Human MDA-MB-231 breast cancer cells after 7 days of palbociclib versus DMSO, with serum withdrawn for the last day (rows 1–293 of 3814)

Palbociclib blocks the cyclin D–CDK4/6 kinases that phosphorylate the retinoblastoma protein, arresting cells in G1 and, over longer exposure, inducing a senescence-like state. MDA-MB-231 triple-negative breast cancer cells were treated with 1 µM palbociclib or DMSO for 7 days. Both groups were washed and kept in serum-free medium for the final 24 hours, as done for conditioned-medium collection.

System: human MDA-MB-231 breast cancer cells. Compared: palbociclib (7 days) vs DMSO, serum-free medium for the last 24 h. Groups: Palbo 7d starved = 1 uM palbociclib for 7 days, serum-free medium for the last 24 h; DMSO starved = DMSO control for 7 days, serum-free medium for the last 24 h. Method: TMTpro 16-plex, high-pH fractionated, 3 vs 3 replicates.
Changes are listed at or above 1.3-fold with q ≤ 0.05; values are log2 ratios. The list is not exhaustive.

Of 7655 proteins compared, 1765 were higher and 2049 lower in “Palbo 7d starved” than in “DMSO starved”.

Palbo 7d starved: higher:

| gene | accession | log2 ratio |
| --- | --- | --- |
| CPA4 | Q9UI42 | +2.7 |
| HLA-DRA | P01903 | +2.7 |
| DENND5A | Q6IQ26 | +2.7 |
| ICAM1 | P05362 | +2.5 |
| HLA-DRB1 | P01911 | +2.5 |
| NMES1 | Q9C002 | +2.4 |
| TACSTD2 | P09758 | +2.4 |
| HLA-DMB | P28068 | +2.2 |
| TGM2 | P21980 | +2.1 |
| GAS6 | Q14393 | +2.1 |
| HLA-DPA1 | P20036 | +2.1 |
| SLC37A2 | Q8TED4 | +2.1 |
| IFIT2 | P09913 | +2.1 |
| GM2A | P17900 | +2.0 |
| VSIR | Q9H7M9 | +2.0 |
| NNMT | P40261 | +2.0 |
| LIPA | P38571 | +2.0 |
| CXCL1 | P09341 | +1.9 |
| POFUT2 | Q9Y2G5 | +1.9 |
| MMP1 | P03956 | +1.9 |
| FOLR1 | P15328 | +1.9 |
| AGR2 | O95994 | +1.9 |
| PLIN2 | Q99541 | +1.8 |
| MFGE8 | Q08431 | +1.8 |
| SYT1 | P21579 | +1.8 |
| CLIC3 | O95833 | +1.8 |
| TMBIM1 | Q969X1 | +1.8 |
| IL1B | P01584 | +1.8 |
| SPANXB1 | Q9NS25 | +1.7 |
| SCEL | O95171 | +1.7 |
| TANGO2 | Q6ICL3 | +1.7 |
| TSPAN3 | O60637 | +1.7 |
| ALPP | P05187 | +1.7 |
| SARDH | Q9UL12 | +1.7 |
| SLC17A5 | Q9NRA2 | +1.7 |
| PLOD2 | O00469 | +1.6 |
| CTSS | P25774 | +1.6 |
| FOXN3 | O00409 | +1.6 |
| ADGRF5 | Q8IZF2 | +1.6 |
| KRT18 | P05783 | +1.6 |
| MSLN | Q13421 | +1.6 |
| CST1 | P01037 | +1.6 |
| RAB11FIP5 | Q9BXF6 | +1.6 |
| CDA | P32320 | +1.5 |
| GSTT2B | P0CG30 | +1.5 |
| HMGCL | P35914 | +1.5 |
| KRT8 | P05787 | +1.5 |
| PLD3 | Q8IV08 | +1.5 |
| CALCOCO1 | Q9P1Z2 | +1.5 |
| VSTM2L | Q96N03 | +1.5 |
| THBD | P07204 | +1.5 |
| LGALS9C | Q6DKI2 | +1.5 |
| NTN4 | Q9HB63 | +1.5 |
| SLC44A2 | Q8IWA5 | +1.5 |
| PROS1 | P07225 | +1.5 |
| SFXN3 | Q9BWM7 | +1.5 |
| HLA-DPB1 | P04440 | +1.5 |
| CAVIN2 | O95810 | +1.5 |
| PBXIP1 | Q96AQ6 | +1.5 |
| LGALS9 | O00182 | +1.4 |
| OPTN | Q96CV9 | +1.4 |
| TGFB2 | P61812 | +1.4 |
| ACSF2 | Q96CM8 | +1.4 |
| SCARB1 | Q8WTV0 | +1.4 |
| MVP | Q14764 | +1.4 |
| DYSF | O75923 | +1.4 |
| ETFA | P13804 | +1.4 |
| CST2 | P09228 | +1.4 |
| ASAH1 | Q13510 | +1.4 |
| MCEE | Q96PE7 | +1.4 |
| ATL1 | Q8WXF7 | +1.4 |
| SLC41A1 | Q8IVJ1 | +1.4 |
| SERPINB1 | P30740 | +1.4 |
| TSPO | P30536 | +1.4 |
| APOL2 | Q9BQE5 | +1.4 |
| MELTF | P08582 | +1.4 |
| ACAA1 | P09110 | +1.4 |
| PLSCR3 | Q9NRY6 | +1.4 |
| P2RX4 | Q99571 | +1.4 |
| STXBP6 | Q8NFX7 | +1.4 |
| ABCD1 | P33897 | +1.4 |
| SYNPO | Q8N3V7 | +1.4 |
| AK3 | Q9UIJ7 | +1.4 |
| CARS2 | Q9HA77 | +1.4 |
| SOD2 | P04179 | +1.4 |
| PLSCR4 | Q9NRQ2 | +1.4 |
| CCN3 | P48745 | +1.4 |
| LPIN1 | Q14693 | +1.4 |
| IFIT3 | O14879 | +1.4 |
| RMDN2 | Q96LZ7 | +1.4 |
| SLC25A1 | P53007 | +1.3 |
| CYB5R1 | Q9UHQ9 | +1.3 |
| PTGES | O14684 | +1.3 |
| SLC2A6 | Q9UGQ3 | +1.3 |
| MGST3 | O14880 | +1.3 |
| ALDH1B1 | P30837 | +1.3 |
| PLAT | P00750 | +1.3 |
| SLAMF7 | Q9NQ25 | +1.3 |
| TCIRG1 | Q13488 | +1.3 |
| F3 | P13726 | +1.3 |
| CST3 | P01034 | +1.3 |
| TTYH3 | Q9C0H2 | +1.3 |
| CKAP4 | Q07065 | +1.3 |
| KRT19 | P08727 | +1.3 |
| COL8A1 | P27658 | +1.3 |
| AK4 | P27144 | +1.3 |
| NDRG1 | Q92597 | +1.3 |
| PIEZO1 | Q92508 | +1.3 |
| DHCR7 | Q9UBM7 | +1.3 |
| LOXL4 | Q96JB6 | +1.3 |
| ENTPD3 | O75355 | +1.3 |
| MAOA | P21397 | +1.3 |
| CYP1B1 | Q16678 | +1.3 |
| BPHL | Q86WA6 | +1.3 |
| GSN | P06396 | +1.3 |
| ACSS2 | Q9NR19 | +1.3 |
| PSAP | P07602 | +1.3 |
| CLIC2 | O15247 | +1.3 |
| REEP3 | Q6NUK4 | +1.3 |
| ETFB | P38117 | +1.3 |
| ARL6IP5 | O75915 | +1.3 |
| ARL8A | Q96BM9 | +1.3 |
| PDIA5 | Q14554 | +1.3 |
| HLA-G | P17693 | +1.3 |
| IGFBP7 | Q16270 | +1.3 |
| HDAC5 | Q9UQL6 | +1.3 |
| STX12 | Q86Y82 | +1.3 |
| GSTK1 | Q9Y2Q3 | +1.2 |
| SYNGR2 | O43760 | +1.2 |
| PEX11B | O96011 | +1.2 |
| SLC25A20 | O43772 | +1.2 |
| HADHB | P55084 | +1.2 |
| ALDH2 | P05091 | +1.2 |
| ACLY | P53396 | +1.2 |
| STING1 | Q86WV6 | +1.2 |
| SCARB2 | Q14108 | +1.2 |
| ABCA1 | O95477 | +1.2 |
| MCCC1 | Q96RQ3 | +1.2 |
| ERGIC1 | Q969X5 | +1.2 |
| CD63 | P08962 | +1.2 |
| ABHD12 | Q8N2K0 | +1.2 |
| CDK18 | Q07002 | +1.2 |
| HADHA | P40939 | +1.2 |
| MROH1 | Q8NDA8 | +1.2 |
| IFNGR1 | P15260 | +1.2 |
| IFITM2 | Q01629 | +1.2 |

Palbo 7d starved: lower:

| gene | accession | log2 ratio |
| --- | --- | --- |
| H1-2 | P16403 | -2.7 |
| ATAD2 | Q6PL18 | -2.5 |
| GMNN | O75496 | -2.4 |
| WDR76 | Q9H967 | -2.4 |
| MKI67 | P46013 | -2.4 |
| TOP2A | P11388 | -2.4 |
| NUSAP1 | Q9BXS6 | -2.4 |
| PCLAF | Q15004 | -2.4 |
| H1-4 | P10412 | -2.4 |
| DHFR | P00374 | -2.3 |
| HIRIP3 | Q9BW71 | -2.3 |
| H1-10 | Q92522 | -2.3 |
| RRM2 | P31350 | -2.2 |
| DUT | P33316 | -2.2 |
| HMGB2 | P26583 | -2.1 |
| H1-0 | P07305 | -2.1 |
| HELLS | Q9NRZ9 | -2.1 |
| SRSF8 | Q9BRL6 | -2.1 |
| CCNE2 | O96020 | -2.1 |
| TYMS | P04818 | -2.1 |
| ANLN | Q9NQW6 | -2.0 |
| TK1 | P04183 | -2.0 |
| APOBEC3B | Q9UH17 | -2.0 |
| ATAD5 | Q96QE3 | -2.0 |
| UBE2T | Q9NPD8 | -2.0 |
| EVI2A | P22794 | -2.0 |
| H2AZ2 | Q71UI9 | -2.0 |
| CDC20 | Q12834 | -2.0 |
| CENPU | Q71F23 | -2.0 |
| KNSTRN | Q9Y448 | -2.0 |
| PRIM1 | P49642 | -2.0 |
| H2BC14 | Q99879 | -1.9 |
| ARG2 | P78540 | -1.9 |
| RRM1 | P23921 | -1.9 |
| SPC24 | Q8NBT2 | -1.9 |
| NDC80 | O14777 | -1.9 |
| ALKBH2 | Q6NS38 | -1.9 |
| TPX2 | Q9ULW0 | -1.9 |
| CDC45 | O75419 | -1.9 |
| CDCA8 | Q53HL2 | -1.8 |
| KIF11 | P52732 | -1.8 |
| SPC25 | Q9HBM1 | -1.8 |
| SSX1 | Q16384 | -1.8 |
| CGGBP1 | Q9UFW8 | -1.8 |
| BIRC5 | O15392 | -1.8 |
| EXO1 | Q9UQ84 | -1.8 |
| TMPO | P42166 | -1.8 |
| PBK | Q96KB5 | -1.8 |
| CDCA3 | Q99618 | -1.8 |
| CLSPN | Q9HAW4 | -1.8 |
| INCENP | Q9NQS7 | -1.8 |
| H3-7 | Q5TEC6 | -1.8 |
| RBBP8 | Q99708 | -1.8 |
| H2BC20P | Q6DN03 | -1.8 |
| CKAP2L | Q8IYA6 | -1.8 |
| KIF4A | O95239 | -1.8 |
| PTTG1 | O95997 | -1.8 |
| PRC1 | O43663 | -1.7 |
| MIS18A | Q9NYP9 | -1.7 |
| FBXO5 | Q9UKT4 | -1.7 |
| ZNF22 | P17026 | -1.7 |
| KIFC1 | Q9BW19 | -1.7 |
| DNMT1 | P26358 | -1.7 |
| ASF1B | Q9NVP2 | -1.7 |
| H3-3A | P84243 | -1.7 |
| EZH2 | Q15910 | -1.7 |
| UBE2S | Q16763 | -1.7 |
| ING5 | Q8WYH8 | -1.7 |
| AURKB | Q96GD4 | -1.7 |
| CKAP2 | Q8WWK9 | -1.7 |
| PSIP1 | O75475 | -1.7 |
| LIG1 | P18858 | -1.7 |
| RAD18 | Q9NS91 | -1.7 |
| PWWP2A | Q96N64 | -1.7 |
| GINS3 | Q9BRX5 | -1.6 |
| POLD3 | Q15054 | -1.6 |
| KIF23 | Q02241 | -1.6 |
| RACGAP1 | Q9H0H5 | -1.6 |
| NSD2 | O96028 | -1.6 |
| FAM111B | Q6SJ93 | -1.6 |
| H4C1 | P62805 | -1.6 |
| CCNB1 | P14635 | -1.6 |
| NASP | P49321 | -1.6 |
| CDC6 | Q99741 | -1.6 |
| RFC4 | P35249 | -1.6 |
| HASPIN | Q8TF76 | -1.6 |
| FOSL1 | P15407 | -1.6 |
| CDCA5 | Q96FF9 | -1.6 |
| RIF1 | Q5UIP0 | -1.6 |
| SMC3 | Q9UQE7 | -1.6 |
| WDHD1 | O75717 | -1.6 |
| ZWINT | O95229 | -1.6 |
| DTL | Q9NZJ0 | -1.6 |
| POLE2 | P56282 | -1.6 |
| SKA3 | Q8IX90 | -1.5 |
| NFYB | P25208 | -1.5 |
| CDC25B | P30305 | -1.5 |
| DNAJC9 | Q8WXX5 | -1.5 |
| ZC3H8 | Q8N5P1 | -1.5 |
| ATF1 | P18846 | -1.5 |
| GINS2 | Q9Y248 | -1.5 |
| CENPF | P49454 | -1.5 |
| NUF2 | Q9BZD4 | -1.5 |
| ECT2 | Q9H8V3 | -1.5 |
| TEAD4 | Q15561 | -1.5 |
| AURKA | O14965 | -1.5 |
| KIF2C | Q99661 | -1.5 |
| GTSE1 | Q9NYZ3 | -1.5 |
| H2AC21 | Q8IUE6 | -1.5 |
| LMNB1 | P20700 | -1.5 |
| CHEK1 | O14757 | -1.5 |
| FAT3 | Q8TDW7 | -1.5 |
| ZNF146 | Q15072 | -1.5 |
| CCNB2 | O95067 | -1.5 |
| GABPB1 | Q06547 | -1.5 |
| MBD3 | O95983 | -1.5 |
| CHAF1A | Q13111 | -1.4 |
| CTDSPL2 | Q05D32 | -1.4 |
| GINS4 | Q9BRT9 | -1.4 |
| VEZF1 | Q14119 | -1.4 |
| DDX21 | Q9NR30 | -1.4 |
| CCNA2 | P20248 | -1.4 |
| NCAPG | Q9BPX3 | -1.4 |
| CENPS | Q8N2Z9 | -1.4 |
| CDK1 | P06493 | -1.4 |
| UBE2C | O00762 | -1.4 |
| RPL22L1 | Q6P5R6 | -1.4 |
| CKS1B | P61024 | -1.4 |
| HMGB1 | P09429 | -1.4 |
| MCMBP | Q9BTE3 | -1.4 |
| MT1E | P04732 | -1.4 |
| GRPEL2 | Q8TAA5 | -1.4 |
| PARP1 | P09874 | -1.4 |
| NSMCE4A | Q9NXX6 | -1.4 |
| FAM76B | Q5HYJ3 | -1.4 |
| DIMT1 | Q9UNQ2 | -1.4 |
| SMC1A | Q14683 | -1.4 |
| FRG1 | Q14331 | -1.4 |
| RNASEH2B | Q5TBB1 | -1.4 |
| ZSCAN26 | Q16670 | -1.4 |
| RNF138 | Q8WVD3 | -1.4 |
| CDC7 | O00311 | -1.4 |
| POLA1 | P09884 | -1.4 |
| TDP2 | O95551 | -1.4 |
| DLGAP5 | Q15398 | -1.4 |
| MORF4L2 | Q15014 | -1.4 |
| GPATCH11 | Q8N954 | -1.4 |

Histone H1 variants, cyclin E2 and the replication and nucleotide-synthesis enzymes RRM2, TK1, TYMS and DHFR fall, along with mitotic proteins such as TOP2A, NUSAP1 and CDC20. Among the rises are HLA-DR, -DP and -DM chains, ICAM1 and TROP2, together with lysosomal proteins such as LIPA and GM2A.